== Mesocricetus auratus Ssr4 (Translocon-associated protein subunit delta) [A0A1U7R3W4] ==

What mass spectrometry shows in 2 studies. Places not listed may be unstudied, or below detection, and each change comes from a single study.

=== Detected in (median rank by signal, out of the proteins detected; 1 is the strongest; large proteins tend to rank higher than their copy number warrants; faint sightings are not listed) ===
- BHK-21 cells — rank 1700 of 7000 (1 study)
- inferior colliculus — rank 2300 of 5000 (1 study)

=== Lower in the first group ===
- hamster BHK-21 fibroblast cells | 4 °C cold exposure vs 37 °C | 1.5x (n=4)